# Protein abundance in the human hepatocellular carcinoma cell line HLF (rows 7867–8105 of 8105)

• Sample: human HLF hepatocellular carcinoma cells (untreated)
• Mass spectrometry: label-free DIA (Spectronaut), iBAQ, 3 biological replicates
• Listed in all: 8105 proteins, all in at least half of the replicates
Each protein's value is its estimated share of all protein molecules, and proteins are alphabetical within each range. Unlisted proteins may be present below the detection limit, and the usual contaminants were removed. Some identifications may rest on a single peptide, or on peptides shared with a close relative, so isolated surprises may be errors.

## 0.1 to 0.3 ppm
• ADPRH, ADP-ribosylhydrolase ARH1 [P54922]
• CCDC82, Coiled-coil domain-containing protein 82 [Q8N4S0]
• CCNE2, G1/S-specific cyclin-E2 [O96020]
• CEP112, Centrosomal protein of 112 kDa [Q8N8E3]
• DDX60L, Probable ATP-dependent RNA helicase DDX60-like [Q5H9U9]
• DENND4B, DENN domain-containing protein 4B [O75064]
• DPP6, A-type potassium channel modulatory protein DPP6 [P42658]
• ECM1, Extracellular matrix protein 1 [Q16610]
• FAM83B, Protein FAM83B [Q5T0W9]
• GNA14, Guanine nucleotide-binding protein subunit alpha-14 [O95837]
• HIVEP2, Transcription factor HIVEP2 [P31629]
• JAK2, Tyrosine-protein kinase JAK2 [O60674]
• KANSL2, KAT8 regulatory NSL complex subunit 2 [Q9H9L4]
• KAT5, Histone acetyltransferase KAT5 [Q92993]
• L3MBTL3, Lethal(3)malignant brain tumor-like protein 3 [Q96JM7]
• LACC1, Purine nucleoside phosphorylase LACC1 [Q8IV20]
• LAMA3, Laminin subunit alpha-3 [Q16787]
• MLLT10, Protein AF-10 [P55197]
• MLXIP, MLX-interacting protein [Q9HAP2]
• MTRF1, Peptide chain release factor 1, mitochondrial [O75570]
• NFKBIL1, NF-kappa-B inhibitor-like protein 1 [Q9UBC1]
• ODAD1, Outer dynein arm-docking complex subunit 1 [Q96M63]
• PACS2, Phosphofurin acidic cluster sorting protein 2 [Q86VP3]
• PHLPP1, PH domain leucine-rich repeat-containing protein phosphatase 1 [O60346]
• PIP5K1C, Phosphatidylinositol 4-phosphate 5-kinase type-1 gamma [O60331]
• PPIP5K1, Inositol hexakisphosphate and diphosphoinositol-pentakisphosphate kinase 1 [Q6PFW1]
• PRICKLE3, Prickle planar cell polarity protein 3 [O43900]
• RGPD5, RANBP2-like and GRIP domain-containing protein 5/6 [Q99666]
• RIT1, GTP-binding protein Rit1 [Q92963]
• SCAP, Sterol regulatory element-binding protein cleavage-activating protein [Q12770]
• SCML4, Sex comb on midleg-like protein 4 [Q8N228]
• SEMA4F, Semaphorin-4F [O95754]
• SIPA1L1, Signal-induced proliferation-associated 1-like protein 1 [O43166]
• SLC12A6, Solute carrier family 12 member 6 [Q9UHW9]
• SORCS1, VPS10 domain-containing receptor SorCS1 [Q8WY21]
• TENM2, Teneurin-2 [Q9NT68]
• TRIML2, Probable E3 ubiquitin-protein ligase TRIML2 [Q8N7C3]
• TTN, Titin [Q8WZ42]
• TYSND1, Peroxisomal leader peptide-processing protease [Q2T9J0]
• USP43, Ubiquitin carboxyl-terminal hydrolase 43 [Q70EL4]
• ZBED5, Zinc finger BED domain-containing protein 5 [Q49AG3]
• ZNF770, Zinc finger protein 770 [Q6IQ21]
• ZNF891, Zinc finger protein 891 [A8MT65]

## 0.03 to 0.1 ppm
• ADCY10, Adenylate cyclase type 10 [Q96PN6]
• ADCY2, Adenylate cyclase type 2 [Q08462]
• AKNA, Microtubule organization protein AKNA [Q7Z591]
• ALMS1, Centrosome-associated protein ALMS1 [Q8TCU4]
• ALPK2, Alpha-protein kinase 2 [Q86TB3]
• ALPP, Alkaline phosphatase, placental type [P05187]
• ANKK1, Ankyrin repeat and protein kinase domain-containing protein 1 [Q8NFD2]
• ANKRD30B, Ankyrin repeat domain-containing protein 30B [Q9BXX2]
• AOPEP, Aminopeptidase O [Q8N6M6]
• ATG4C, Cysteine protease ATG4C [Q96DT6]
• ATXN7, Ataxin-7 [O15265]
• BMP1, Bone morphogenetic protein 1 [P13497]
• BRD10, Uncharacterized bromodomain-containing protein 10 [Q5HYC2]
• BRWD1, Bromodomain and WD repeat-containing protein 1 [Q9NSI6]
• C2CD3, C2 domain-containing protein 3 [Q4AC94]
• CCNE1, G1/S-specific cyclin-E1 [P24864]
• CCSER2, Serine-rich coiled-coil domain-containing protein 2 [Q9H7U1]
• CDH23, Cadherin-23 [Q9H251]
• CHST11, Carbohydrate sulfotransferase 11 [Q9NPF2]
• CLEC16A, Protein CLEC16A [Q2KHT3]
• CNTNAP4, Contactin-associated protein-like 4 [Q9C0A0]
• COMP, Cartilage oligomeric matrix protein [P49747]
• CSPP1, Centrosome and spindle pole-associated protein 1 [Q1MSJ5]
• DCHS2, Protocadherin-23 [Q6V1P9]
• DHX58, ATP-dependent RNA helicase DHX58 [Q96C10]
• DIXDC1, Dixin [Q155Q3]
• DNAAF9, Dynein axonemal assembly factor 9 [Q5TEA3]
• DNAH7, Dynein axonemal heavy chain 7 [Q8WXX0]
• DSEL, Dermatan-sulfate epimerase-like protein [Q8IZU8]
• DUSP1, Dual specificity protein phosphatase 1 [P28562]
• ERCC8, DNA excision repair protein ERCC-8 [Q13216]
• EXPH5, Exophilin-5 [Q8NEV8]
• F2R, Proteinase-activated receptor 1 [P25116]
• F2RL1, Proteinase-activated receptor 2 [P55085]
• FAM234B, Protein FAM234B [A2RU67]
• FAM89B, Leucine repeat adapter protein 25 [Q8N5H3]
• FERRY3, Ferry endosomal RAB5 effector complex subunit 3 [Q9NQ89]
• FEZF2, Fez family zinc finger protein 2 [Q8TBJ5]
• FMO4, Dimethylaniline monooxygenase [N-oxide-forming] 4 [P31512]
• FREM2, FRAS1-related extracellular matrix protein 2 [Q5SZK8]
• FSTL5, Follistatin-related protein 5 [Q8N475]
• GAS2L1, GAS2-like protein 1 [Q99501]
• GBP3, Guanylate-binding protein 3 [Q9H0R5]
• GMCL1, Germ cell-less protein-like 1 [Q96IK5]
• GNPTAB, N-acetylglucosamine-1-phosphotransferase subunits alpha/beta [Q3T906]
• GPAM, Glycerol-3-phosphate acyltransferase 1, mitochondrial [Q9HCL2]
• HGF, Hepatocyte growth factor [P14210]
• HIVEP1, Zinc finger protein 40 [P15822]
• IFT70A, Intraflagellar transport protein 70A [Q86WT1]
• INSYN2B, Protein INSYN2B [A6NMK8]
• IPMK, Inositol polyphosphate multikinase [Q8NFU5]
• ITGA4, Integrin alpha-4 [P13612]
• KIAA0825, Uncharacterized protein KIAA0825 [Q8IV33]
• KMT2C, Histone-lysine N-methyltransferase 2C [Q8NEZ4]
• LARP6, La-related protein 6 [Q9BRS8]
• LMBRD2, G-protein coupled receptor-associated protein LMBRD2 [Q68DH5]
• LRP8, Low-density lipoprotein receptor-related protein 8 [Q14114]
• LYST, Lysosomal-trafficking regulator [Q99698]
• MAGI1, Membrane-associated guanylate kinase, WW and PDZ domain-containing protein 1 [Q96QZ7]
• MAP3K1, Mitogen-activated protein kinase kinase kinase 1 [Q13233]
• MCF2L, Guanine nucleotide exchange factor DBS [O15068]
• MFSD9, Major facilitator superfamily domain-containing protein 9 [Q8NBP5]
• MIER3, Mesoderm induction early response protein 3 [Q7Z3K6]
• MIIP, Migration and invasion-inhibitory protein [Q5JXC2]
• MKS1, Tectonic-like complex member MKS1 [Q9NXB0]
• MLH3, DNA mismatch repair protein Mlh3 [Q9UHC1]
• MROH1, Maestro heat-like repeat-containing protein family member 1 [Q8NDA8]
• MSANTD7, Myb/SANT-like DNA-binding domain-containing protein 7 [A0A1W2PQ72]
• MTMR4, Phosphatidylinositol-3,5-bisphosphate 3-phosphatase MTMR4 [Q9NYA4]
• MUS81, Structure-specific endonuclease subunit MUS81 [Q96NY9]
• MYSM1, Deubiquitinase MYSM1 [Q5VVJ2]
• NIN, Ninein [Q8N4C6]
• NOMO1, BOS complex subunit NOMO1 [Q15155]
• NOTCH3, Neurogenic locus notch homolog protein 3 [Q9UM47]
• OR6C1, Olfactory receptor 6C1 [Q96RD1]
• PBX3, Pre-B-cell leukemia transcription factor 3 [P40426]
• PLA2G4D, Cytosolic phospholipase A2 delta [Q86XP0]
• PLK4, Serine/threonine-protein kinase PLK4 [O00444]
• PLTP, Phospholipid transfer protein [P55058]
• PLXNC1, Plexin-C1 [O60486]
• POLI, DNA polymerase iota [Q9UNA4]
• POLR3GL, DNA-directed RNA polymerase III subunit RPC7-like [Q9BT43]
• PPP1R3A, Protein phosphatase 1 regulatory subunit 3A [Q16821]
• PPRC1, Peroxisome proliferator-activated receptor gamma coactivator-related protein 1 [Q5VV67]
• RAD51D, DNA repair protein RAD51 homolog 4 [O75771]
• RANBP17, Ran-binding protein 17 [Q9H2T7]
• RASGEF1A, Ras-GEF domain-containing family member 1A [Q8N9B8]
• RNF6, E3 ubiquitin-protein ligase RNF6 [Q9Y252]
• RTN2, Reticulon-2 [O75298]
• RTTN, Rotatin [Q86VV8]
• RUBCN, Run domain Beclin-1-interacting and cysteine-rich domain-containing protein [Q92622]
• SCLT1, Sodium channel and clathrin linker 1 [Q96NL6]
• SDCCAG8, Serologically defined colon cancer antigen 8 [Q86SQ7]
• SETD1B, Histone-lysine N-methyltransferase SETD1B [Q9UPS6]
• SFRP1, Secreted frizzled-related protein 1 [Q8N474]
• SH2B3, SH2B adapter protein 3 [Q9UQQ2]
• SIMC1, SUMO-interacting motif-containing protein 1 [Q8NDZ2]
• SLC19A2, Thiamine transporter 1 [O60779]
• SLC29A2, Equilibrative nucleoside transporter 2 [Q14542]
• SLC4A10, Sodium-driven chloride bicarbonate exchanger [Q6U841]
• SLF1, SMC5-SMC6 complex localization factor protein 1 [Q9BQI6]
• SOCS2, Suppressor of cytokine signaling 2 [O14508]
• SYBU, Syntabulin [Q9NX95]
• SYTL2, Synaptotagmin-like protein 2 [Q9HCH5]
• TATDN2, 3'-5' RNA nuclease TATDN2 [Q93075]
• TCEAL8, Transcription elongation factor A protein-like 8 [Q8IYN2]
• TECPR1, Tectonin beta-propeller repeat-containing protein 1 [Q7Z6L1]
• TEDC2, Tubulin epsilon and delta complex protein 2 [Q7L2K0]
• TENT2, Poly(A) RNA polymerase GLD2 [Q6PIY7]
• TEX15, Testis-expressed protein 15 [Q9BXT5]
• TICAM1, TIR domain-containing adapter molecule 1 [Q8IUC6]
• TNFAIP1, BTB/POZ domain-containing adapter for CUL3-mediated RhoA degradation protein 2 [Q13829]
• TNFAIP3, Tumor necrosis factor alpha-induced protein 3 [P21580]
• TPGS2, Tubulin polyglutamylase complex subunit 2 [Q68CL5]
• TRAF1, TNF receptor-associated factor 1 [Q13077]
• TRAF4, TNF receptor-associated factor 4 [Q9BUZ4]
• TRAK2, Trafficking kinesin-binding protein 2 [O60296]
• TRIM60, Tripartite motif-containing protein 60 [Q495X7]
• UBN2, Ubinuclein-2 [Q6ZU65]
• UNC13C, Protein unc-13 homolog C [Q8NB66]
• USP42, Ubiquitin carboxyl-terminal hydrolase 42 [Q9H9J4]
• WDFY3, WD repeat and FYVE domain-containing protein 3 [Q8IZQ1]
• XIRP2, Xin actin-binding repeat-containing protein 2 [A4UGR9]
• ZC3H12A, Endoribonuclease ZC3H12A [Q5D1E8]
• ZDHHC8, Palmitoyltransferase ZDHHC8 [Q9ULC8]
• ZER1, Protein zer-1 homolog [Q7Z7L7]
• ZNF131, Zinc finger protein 131 [P52739]
• ZNF276, Zinc finger protein 276 [Q8N554]
• ZNF461, Zinc finger protein 461 [Q8TAF7]
• ZNF544, Zinc finger protein 544 [Q6NX49]
• ZNF654, Zinc finger protein 654 [Q8IZM8]
• ZNF655, Zinc finger protein 655 [Q8N720]
• ZNF696, Zinc finger protein 696 [Q9H7X3]
• ZNF724, Zinc finger protein 724 [A8MTY0]
• ZNF791, Zinc finger protein 791 [Q3KP31]
• ZNF865, Zinc finger protein 865 [P0CJ78]
• ZZZ3, ZZ-type zinc finger-containing protein 3 [Q8IYH5]

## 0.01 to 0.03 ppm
• ANKRD33B, Ankyrin repeat domain-containing protein 33B [A6NCL7]
• ANKRD42, Ankyrin repeat domain-containing protein 42 [Q8N9B4]
• BCL9, B-cell CLL/lymphoma 9 protein [O00512]
• CCDC107, Coiled-coil domain-containing protein 107 [Q8WV48]
• CCDC178, Coiled-coil domain-containing protein 178 [Q5BJE1]
• CENPL, Centromere protein L [Q8N0S6]
• CTNNA3, Catenin alpha-3 [Q9UI47]
• DDX60, Probable ATP-dependent RNA helicase DDX60 [Q8IY21]
• DGKD, Diacylglycerol kinase delta [Q16760]
• FAM135B, Protein FAM135B [Q49AJ0]
• GZMB, Granzyme B [P10144]
• HDAC5, Histone deacetylase 5 [Q9UQL6]
• HECW2, E3 ubiquitin-protein ligase HECW2 [Q9P2P5]
• KALRN, Kalirin [O60229]
• LCT, Lactase/phlorizin hydrolase [P09848]
• LILRA4, Leukocyte immunoglobulin-like receptor subfamily A member 4 [P59901]
• MATK, Megakaryocyte-associated tyrosine-protein kinase [P42679]
• MUTYH, Adenine DNA glycosylase [Q9UIF7]
• NPRL2, GATOR1 complex protein NPRL2 [Q8WTW4]
• PCDHGA5, Protocadherin gamma-A5 [Q9Y5G8]
• PCNX3, Pecanex-like protein 3 [Q9H6A9]
• PNPLA8, Calcium-independent phospholipase A2-gamma [Q9NP80]
• PRKCH, Protein kinase C eta type [P24723]
• RAD54L, DNA repair and recombination protein RAD54-like [Q92698]
• RESF1, Retroelement silencing factor 1 [Q9HCM1]
• RGPD1, RANBP2-like and GRIP domain-containing protein 1 [P0DJD0]
• SHISA2, Protein shisa-2 homolog [Q6UWI4]
• SIAH2, E3 ubiquitin-protein ligase SIAH2 [O43255]
• SLC35A1, CMP-sialic acid transporter [P78382]
• SNX25, Sorting nexin-25 [Q9H3E2]
• SP140L, Nuclear body protein SP140-like protein [Q9H930]
• SPATA31H1, Spermatogenesis-associated protein 31H1 [Q68DN1]
• SRGAP2C, SLIT-ROBO Rho GTPase-activating protein 2C [P0DJJ0]
• TBC1D8, TBC1 domain family member 8 [O95759]
• TENM1, Teneurin-1 [Q9UKZ4]
• TLR5, Toll-like receptor 5 [O60602]
• ZBTB17, Zinc finger and BTB domain-containing protein 17 [Q13105]
• ZEB1, Zinc finger E-box-binding homeobox 1 [P37275]
• ZFP2, Zinc finger protein ZFP2 [Q6ZN57]
• ZNF208, Zinc finger protein 208 [O43345]
• ZNF211, Zinc finger protein 211 [Q13398]
• ZNF462, Zinc finger protein 462 [Q96JM2]

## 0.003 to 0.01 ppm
• CASP8AP2, CASP8-associated protein 2 [Q9UKL3]
• DNAH1, Dynein axonemal heavy chain 1 [Q9P2D7]
• DOT1L, Histone-lysine N-methyltransferase, H3 lysine-79 specific [Q8TEK3]
• FAT2, Protocadherin Fat 2 [Q9NYQ8]
• FAT4, Protocadherin Fat 4 [Q6V0I7]
• ILDR2, Immunoglobulin-like domain-containing receptor 2 [Q71H61]
• KIAA1958, Uncharacterized protein KIAA1958 [Q8N8K9]
• KIF3C, Kinesin-like protein KIF3C [O14782]
• LPAR3, Lysophosphatidic acid receptor 3 [Q9UBY5]
• PTPN21, Tyrosine-protein phosphatase non-receptor type 21 [Q16825]
• SPACA9, Sperm acrosome-associated protein 9 [Q96E40]
• TECTA, Alpha-tectorin [O75443]
• UNC45B, Protein unc-45 homolog B [Q8IWX7]
• VPS13B, Intermembrane lipid transfer protein VPS13B [Q7Z7G8]
• ZBTB48, Zinc finger and BTB domain-containing protein 48 [P10074]
• ZNF658, Zinc finger protein 658 [Q5TYW1]

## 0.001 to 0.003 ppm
• RFX7, DNA-binding protein RFX7 [Q2KHR2]